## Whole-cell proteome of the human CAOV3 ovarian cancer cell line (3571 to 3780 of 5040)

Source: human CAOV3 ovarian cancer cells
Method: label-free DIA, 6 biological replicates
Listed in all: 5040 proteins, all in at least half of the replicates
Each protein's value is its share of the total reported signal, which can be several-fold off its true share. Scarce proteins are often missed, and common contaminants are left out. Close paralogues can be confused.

| rank | gene | name | abundance (ppm) | seen in |
| --- | --- | --- | --- | --- |
| 3571 | RAB22A | Ras-related protein Rab-22A | 23 | 6/6 |
| 3572 | SUGP1 | SURP and G-patch domain-containing protein 1 | 23 | 6/6 |
| 3573 | CDK5RAP3 | CDK5 regulatory subunit-associated protein 3 | 23 | 6/6 |
| 3574 | NEK9 | Serine/threonine-protein kinase Nek9 | 23 | 6/6 |
| 3575 | FHL3 | Four and a half LIM domains protein 3 | 23 | 6/6 |
| 3576 | SF3B5 | Splicing factor 3B subunit 5 | 23 | 6/6 |
| 3577 | DPF2 | Zinc finger protein ubi-d4 | 23 | 6/6 |
| 3578 | ACSS1 | Acetyl-coenzyme A synthetase 2-like, mitochondrial | 23 | 6/6 |
| 3579 | TRIM38 | E3 ubiquitin-protein ligase TRIM38 | 23 | 6/6 |
| 3580 | NBAS | NBAS subunit of NRZ tethering complex | 23 | 6/6 |
| 3581 | RETREG3 | Reticulophagy regulator 3 | 23 | 6/6 |
| 3582 | MIA2 | Melanoma inhibitory activity protein 2 | 23 | 6/6 |
| 3583 | HECTD3 | E3 ubiquitin-protein ligase HECTD3 | 23 | 6/6 |
| 3584 | DYNLT1 | Dynein light chain Tctex-type 1 | 23 | 6/6 |
| 3585 | GLG1 | Golgi apparatus protein 1 | 23 | 6/6 |
| 3586 | PACSIN1 | Protein kinase C and casein kinase substrate in neurons protein 1 | 23 | 6/6 |
| 3587 | MET | Hepatocyte growth factor receptor | 23 | 6/6 |
| 3588 | APP | Amyloid-beta precursor protein | 23 | 6/6 |
| 3589 | SPAG7 | Sperm-associated antigen 7 | 23 | 6/6 |
| 3590 | EXOSC2 | Exosome complex component RRP4 | 23 | 6/6 |
| 3591 | WARS2 | Tryptophan--tRNA ligase, mitochondrial | 23 | 6/6 |
| 3592 | EML3 | Echinoderm microtubule-associated protein-like 3 | 23 | 6/6 |
| 3593 | FANCI | Fanconi anemia group I protein | 23 | 6/6 |
| 3594 | WDR26 | WD repeat-containing protein 26 | 23 | 6/6 |
| 3595 | LRRC20 | Leucine-rich repeat-containing protein 20 | 23 | 5/6 |
| 3596 | ACYP2 | Acylphosphatase-2 | 23 | 6/6 |
| 3597 | SCAMP1 | Secretory carrier-associated membrane protein 1 | 23 | 5/6 |
| 3598 | AIDA | Axin interactor, dorsalization-associated protein | 23 | 6/6 |
| 3599 | PRKACB | cAMP-dependent protein kinase catalytic subunit beta | 23 | 6/6 |
| 3600 | SLC5A3 | Sodium/myo-inositol cotransporter | 23 | 6/6 |
| 3601 | DNAAF5 | Dynein axonemal assembly factor 5 | 23 | 6/6 |
| 3602 | BLOC1S1 | Biogenesis of lysosome-related organelles complex 1 subunit 1 | 23 | 6/6 |
| 3603 | PLCG2 | 1-phosphatidylinositol 4,5-bisphosphate phosphodiesterase gamma-2 | 23 | 6/6 |
| 3604 | STRN4 | Striatin-4 | 23 | 6/6 |
| 3605 | NCOA4 | Nuclear receptor coactivator 4 | 23 | 6/6 |
| 3606 | SPATS2L | SPATS2-like protein | 23 | 6/6 |
| 3607 | SDSL | Serine dehydratase-like | 23 | 6/6 |
| 3608 | ITPRID2 | Protein ITPRID2 | 23 | 6/6 |
| 3609 | FAM117A | Protein FAM117A | 23 | 6/6 |
| 3610 | UBE3A | Ubiquitin-protein ligase E3A | 23 | 6/6 |
| 3611 | HMGN1 | Non-histone chromosomal protein HMG-14 | 23 | 6/6 |
| 3612 | CDC40 | Pre-mRNA-processing factor 17 | 23 | 6/6 |
| 3613 | GTPBP6 | Putative GTP-binding protein 6 | 23 | 6/6 |
| 3614 | MRPS5 | Small ribosomal subunit protein uS5m | 23 | 6/6 |
| 3615 | HSD17B7 | 3-keto-steroid reductase/17-beta-hydroxysteroid dehydrogenase 7 | 23 | 5/6 |
| 3616 | NUDT9 | ADP-ribose pyrophosphatase, mitochondrial | 23 | 6/6 |
| 3617 | LIG3 | DNA ligase 3 | 23 | 6/6 |
| 3618 | SCAF8 | SR-related and CTD-associated factor 8 | 23 | 6/6 |
| 3619 | IPO8 | Importin-8 | 23 | 6/6 |
| 3620 | KLHL13 | Kelch-like protein 13 | 23 | 6/6 |
| 3621 | NSMCE4A | Non-structural maintenance of chromosomes element 4 homolog A | 23 | 5/6 |
| 3622 | DHX57 | Putative ATP-dependent RNA helicase DHX57 | 23 | 6/6 |
| 3623 | ENO3 | Beta-enolase | 23 | 6/6 |
| 3624 | QRICH1 | Transcriptional regulator QRICH1 | 23 | 6/6 |
| 3625 | TMEM128 | Transmembrane protein 128 | 22 | 6/6 |
| 3626 | ARAF | Serine/threonine-protein kinase A-Raf | 22 | 6/6 |
| 3627 | GOLM1 | Golgi membrane protein 1 | 22 | 6/6 |
| 3628 | COMMD1 | COMM domain-containing protein 1 | 22 | 6/6 |
| 3629 | SRGAP2 | SLIT-ROBO Rho GTPase-activating protein 2 | 22 | 6/6 |
| 3630 | SEPTIN5 | Septin-5 | 22 | 6/6 |
| 3631 | RNASEH2A | Ribonuclease H2 subunit A | 22 | 6/6 |
| 3632 | SMAD2 | Mothers against decapentaplegic homolog 2 | 22 | 6/6 |
| 3633 | KRBA1 | Protein KRBA1 | 22 | 4/6 |
| 3634 | YTHDC1 | YTH domain-containing protein 1 | 22 | 5/6 |
| 3635 | THUMPD1 | THUMP domain-containing protein 1 | 22 | 6/6 |
| 3636 | ATG2B | Autophagy-related protein 2 homolog B | 22 | 5/6 |
| 3637 | CLIC5 | Chloride intracellular channel protein 5 | 22 | 6/6 |
| 3638 | CEBPD | CCAAT/enhancer-binding protein delta | 22 | 6/6 |
| 3639 | NOC4L | Nucleolar complex protein 4 homolog | 22 | 6/6 |
| 3640 | PPP1R10 | Serine/threonine-protein phosphatase 1 regulatory subunit 10 | 22 | 6/6 |
| 3641 | URB2 | Unhealthy ribosome biogenesis protein 2 homolog | 22 | 6/6 |
| 3642 | XAB2 | Pre-mRNA-splicing factor SYF1 | 22 | 6/6 |
| 3643 | DDX49 | Probable ATP-dependent RNA helicase DDX49 | 22 | 6/6 |
| 3644 | PCDH7 | Protocadherin-7 | 22 | 6/6 |
| 3645 | PRPS2 | Ribose-phosphate pyrophosphokinase 2 | 22 | 6/6 |
| 3646 | RAB8A | Ras-related protein Rab-8A | 22 | 6/6 |
| 3647 | BCKDK | Branched-chain alpha-ketoacid dehydrogenase kinase | 22 | 6/6 |
| 3648 | FRG1 | Protein FRG1 | 22 | 6/6 |
| 3649 | NIT1 | Deaminated glutathione amidase | 22 | 6/6 |
| 3650 | SMARCD2 | SWI/SNF-related matrix-associated actin-dependent regulator of chromatin subfamily D member 2 | 22 | 6/6 |
| 3651 | KDSR | 3-ketodihydrosphingosine reductase | 22 | 6/6 |
| 3652 | OSBPL11 | Oxysterol-binding protein-related protein 11 | 22 | 6/6 |
| 3653 | FKBP5 | Peptidyl-prolyl cis-trans isomerase FKBP5 | 22 | 6/6 |
| 3654 | MED17 | Mediator of RNA polymerase II transcription subunit 17 | 22 | 6/6 |
| 3655 | EIF4EBP1 | Eukaryotic translation initiation factor 4E-binding protein 1 | 22 | 6/6 |
| 3656 | IKBIP | Inhibitor of nuclear factor kappa-B kinase-interacting protein | 22 | 6/6 |
| 3657 | CDC16 | Cell division cycle protein 16 homolog | 22 | 6/6 |
| 3658 | ANKRD28 | Serine/threonine-protein phosphatase 6 regulatory ankyrin repeat subunit A | 22 | 6/6 |
| 3659 | MOCOS | Molybdenum cofactor sulfurase | 22 | 6/6 |
| 3660 | DIS3L2 | DIS3-like exonuclease 2 | 22 | 6/6 |
| 3661 | GPN1 | GPN-loop GTPase 1 | 22 | 6/6 |
| 3662 | CRYZL1 | Quinone oxidoreductase-like protein 1 | 22 | 6/6 |
| 3663 | PARD3 | Partitioning defective 3 homolog | 22 | 6/6 |
| 3664 | QTRT2 | Queuine tRNA-ribosyltransferase accessory subunit 2 | 22 | 6/6 |
| 3665 | TMEM41A | Transmembrane protein 41A | 22 | 6/6 |
| 3666 | CMSS1 | Protein CMSS1 | 22 | 6/6 |
| 3667 | VPS28 | Vacuolar protein sorting-associated protein 28 homolog | 22 | 6/6 |
| 3668 | PPP1R13L | RelA-associated inhibitor | 22 | 6/6 |
| 3669 | ATXN7L3B | Ataxin-7-like protein 3B | 22 | 5/6 |
| 3670 | CHMP1A | Charged multivesicular body protein 1a | 22 | 4/6 |
| 3671 | ANK1 | Ankyrin-1 | 22 | 6/6 |
| 3672 | HIBCH | 3-hydroxyisobutyryl-CoA hydrolase, mitochondrial | 22 | 6/6 |
| 3673 | CDC42BPA | Serine/threonine-protein kinase MRCK alpha | 22 | 6/6 |
| 3674 | CLN6 | Ceroid-lipofuscinosis neuronal protein 6 | 22 | 5/6 |
| 3675 | ATG5 | Autophagy protein 5 | 22 | 6/6 |
| 3676 | PARN | Poly(A)-specific ribonuclease PARN | 22 | 6/6 |
| 3677 | ACBD7 | Acyl-CoA-binding domain-containing protein 7 | 22 | 6/6 |
| 3678 | CSTF3 | Cleavage stimulation factor subunit 3 | 22 | 6/6 |
| 3679 | GADD45GIP1 | Large ribosomal subunit protein mL64 | 22 | 6/6 |
| 3680 | RBM42 | RNA-binding protein 42 | 22 | 6/6 |
| 3681 | PFKFB2 | 6-phosphofructo-2-kinase/fructose-2,6-bisphosphatase 2 | 22 | 6/6 |
| 3682 | SURF6 | Surfeit locus protein 6 | 22 | 6/6 |
| 3683 | ABHD16A | Phosphatidylserine lipase ABHD16A | 22 | 6/6 |
| 3684 | MRPS34 | Small ribosomal subunit protein mS34 | 22 | 6/6 |
| 3685 | MORC2 | ATPase MORC2 | 22 | 6/6 |
| 3686 | TRRAP | Transformation/transcription domain-associated protein | 22 | 6/6 |
| 3687 | PPP1R18 | Phostensin | 22 | 6/6 |
| 3688 | WTAP | Pre-mRNA-splicing regulator WTAP | 21 | 6/6 |
| 3689 | RAD18 | E3 ubiquitin-protein ligase RAD18 | 21 | 5/6 |
| 3690 | ARHGEF10 | Rho guanine nucleotide exchange factor 10 | 21 | 6/6 |
| 3691 | FARP1 | FERM, ARHGEF and pleckstrin domain-containing protein 1 | 21 | 6/6 |
| 3692 | CENPB | Major centromere autoantigen B | 21 | 6/6 |
| 3693 | EGLN1 | Egl nine homolog 1 | 21 | 6/6 |
| 3694 | ZNF622 | Cytoplasmic 60S subunit biogenesis factor ZNF622 | 21 | 5/6 |
| 3695 | TMEM237 | Transmembrane protein 237 | 21 | 6/6 |
| 3696 | NCAPD2 | Condensin complex subunit 1 | 21 | 6/6 |
| 3697 | VPS33A | Vacuolar protein sorting-associated protein 33A | 21 | 6/6 |
| 3698 | LAMA2 | Laminin subunit alpha-2 | 21 | 6/6 |
| 3699 | UTP6 | U3 small nucleolar RNA-associated protein 6 homolog | 21 | 6/6 |
| 3700 | TSC22D4 | TSC22 domain family protein 4 | 21 | 6/6 |
| 3701 | FGD4 | FYVE, RhoGEF and PH domain-containing protein 4 | 21 | 6/6 |
| 3702 | PIH1D1 | PIH1 domain-containing protein 1 | 21 | 5/6 |
| 3703 | CALCOCO1 | Calcium-binding and coiled-coil domain-containing protein 1 | 21 | 6/6 |
| 3704 | GLTP | Glycolipid transfer protein | 21 | 5/6 |
| 3705 | AARSD1 | Alanyl-tRNA editing protein Aarsd1 | 21 | 6/6 |
| 3706 | RBFOX2 | RNA binding protein fox-1 homolog 2 | 21 | 6/6 |
| 3707 | SLAIN2 | SLAIN motif-containing protein 2 | 21 | 6/6 |
| 3708 | UBE2R2 | Ubiquitin-conjugating enzyme E2 R2 | 21 | 6/6 |
| 3709 | RABGEF1 | Rab5 GDP/GTP exchange factor | 21 | 6/6 |
| 3710 | C5orf22 | UPF0489 protein C5orf22 | 21 | 6/6 |
| 3711 | NUBP1 | Cytosolic Fe-S cluster assembly factor NUBP1 | 21 | 6/6 |
| 3712 | CNOT9 | CCR4-NOT transcription complex subunit 9 | 21 | 6/6 |
| 3713 | WDR82 | WD repeat-containing protein 82 | 21 | 6/6 |
| 3714 | URI1 | Unconventional prefoldin RPB5 interactor 1 | 21 | 5/6 |
| 3715 | RPS19BP1 | Active regulator of SIRT1 | 21 | 6/6 |
| 3716 | GRB10 | Growth factor receptor-bound protein 10 | 21 | 5/6 |
| 3717 | FLAD1 | FAD synthase | 21 | 3/6 |
| 3718 | RNF214 | RING finger protein 214 | 21 | 6/6 |
| 3719 | PLBD1 | Phospholipase B-like 1 | 21 | 6/6 |
| 3720 | ANAPC4 | Anaphase-promoting complex subunit 4 | 21 | 6/6 |
| 3721 | FLYWCH2 | FLYWCH family member 2 | 21 | 6/6 |
| 3722 | LIMS3/LIMS4 | LIM and senescent cell antigen-like-containing domain protein 3 | 21 | 6/6 |
| 3723 | PIEZO1 | Piezo-type mechanosensitive ion channel component 1 | 21 | 6/6 |
| 3724 | CWC15 | Spliceosome-associated protein CWC15 homolog | 21 | 6/6 |
| 3725 | GNPNAT1 | Glucosamine 6-phosphate N-acetyltransferase | 21 | 6/6 |
| 3726 | NDFIP1 | NEDD4 family-interacting protein 1 | 21 | 6/6 |
| 3727 | LCLAT1 | Lysocardiolipin acyltransferase 1 | 21 | 6/6 |
| 3728 | PEX11B | Peroxisomal membrane protein 11B | 21 | 6/6 |
| 3729 | GCA | Grancalcin | 21 | 6/6 |
| 3730 | MED15 | Mediator of RNA polymerase II transcription subunit 15 | 21 | 6/6 |
| 3731 | EXOSC6 | Exosome complex component MTR3 | 21 | 6/6 |
| 3732 | MACC1 | Metastasis-associated in colon cancer protein 1 | 21 | 6/6 |
| 3733 | ARFGAP3 | ADP-ribosylation factor GTPase-activating protein 3 | 21 | 6/6 |
| 3734 | EXD2 | Exonuclease 3'-5' domain-containing protein 2 | 20 | 6/6 |
| 3735 | EPN1 | Epsin-1 | 20 | 5/6 |
| 3736 | GAMT | Guanidinoacetate N-methyltransferase | 20 | 6/6 |
| 3737 | HEATR5A | HEAT repeat-containing protein 5A | 20 | 6/6 |
| 3738 | ENY2 | Transcription and mRNA export factor ENY2 | 20 | 6/6 |
| 3739 | MRPS9 | Small ribosomal subunit protein uS9m | 20 | 6/6 |
| 3740 | MCRIP1 | Mapk-regulated corepressor-interacting protein 1 | 20 | 6/6 |
| 3741 | FOXRED1 | FAD-dependent oxidoreductase domain-containing protein 1 | 20 | 5/6 |
| 3742 | VWA8 | von Willebrand factor A domain-containing protein 8 | 20 | 6/6 |
| 3743 | MEST | Mesoderm-specific transcript homolog protein | 20 | 6/6 |
| 3744 | CPSF4 | Cleavage and polyadenylation specificity factor subunit 4 | 20 | 6/6 |
| 3745 | GPX7 | Glutathione peroxidase 7 | 20 | 6/6 |
| 3746 | CD276 | CD276 antigen | 20 | 4/6 |
| 3747 | ZDHHC20 | Palmitoyltransferase ZDHHC20 | 20 | 5/6 |
| 3748 | FKBP15 | FK506-binding protein 15 | 20 | 6/6 |
| 3749 | MAP3K9 | Mitogen-activated protein kinase kinase kinase 9 | 20 | 6/6 |
| 3750 | LARP7 | La-related protein 7 | 20 | 6/6 |
| 3751 | SEC24D | Protein transport protein Sec24D | 20 | 6/6 |
| 3752 | CNOT3 | CCR4-NOT transcription complex subunit 3 | 20 | 6/6 |
| 3753 | KNTC1 | Kinetochore-associated protein 1 | 20 | 4/6 |
| 3754 | UNG | Uracil-DNA glycosylase | 20 | 6/6 |
| 3755 | RAP1GDS1 | Rap1 GTPase-GDP dissociation stimulator 1 | 20 | 6/6 |
| 3756 | ARHGAP29 | Rho GTPase-activating protein 29 | 20 | 6/6 |
| 3757 | TJAP1 | Tight junction-associated protein 1 | 20 | 6/6 |
| 3758 | MYO9B | Unconventional myosin-IXb | 20 | 6/6 |
| 3759 | SMG9 | Nonsense-mediated mRNA decay factor SMG9 | 20 | 6/6 |
| 3760 | DGAT1 | Diacylglycerol O-acyltransferase 1 | 20 | 6/6 |
| 3761 | AGFG2 | Arf-GAP domain and FG repeat-containing protein 2 | 20 | 6/6 |
| 3762 | CRY1 | Cryptochrome-1 | 20 | 6/6 |
| 3763 | PRIM2 | DNA primase large subunit | 20 | 6/6 |
| 3764 | ELP3 | Elongator complex protein 3 | 20 | 6/6 |
| 3765 | C9orf78 | Splicing factor C9orf78 | 20 | 4/6 |
| 3766 | RNGTT | mRNA-capping enzyme | 20 | 6/6 |
| 3767 | CHMP4C | Charged multivesicular body protein 4c | 20 | 6/6 |
| 3768 | HSD17B8 | (3R)-3-hydroxyacyl-CoA dehydrogenase | 20 | 6/6 |
| 3769 | COIL | Coilin | 20 | 6/6 |
| 3770 | MYH11 | Myosin-11 | 20 | 6/6 |
| 3771 | DHX37 | Probable ATP-dependent RNA helicase DHX37 | 20 | 6/6 |
| 3772 | TBC1D22A | TBC1 domain family member 22A | 20 | 6/6 |
| 3773 | TTC39C | Tetratricopeptide repeat protein 39C | 20 | 6/6 |
| 3774 | NMD3 | 60S ribosomal export protein NMD3 | 20 | 6/6 |
| 3775 | MED14 | Mediator of RNA polymerase II transcription subunit 14 | 20 | 5/6 |
| 3776 | SNTB1 | Beta-1-syntrophin | 20 | 6/6 |
| 3777 | MTHFS | 5-formyltetrahydrofolate cyclo-ligase | 20 | 6/6 |
| 3778 | TMTC3 | Protein O-mannosyl-transferase TMTC3 | 20 | 6/6 |
| 3779 | GCFC2 | Intron Large complex component GCFC2 | 20 | 6/6 |
| 3780 | MGMT | Methylated-DNA--protein-cysteine methyltransferase | 20 | 6/6 |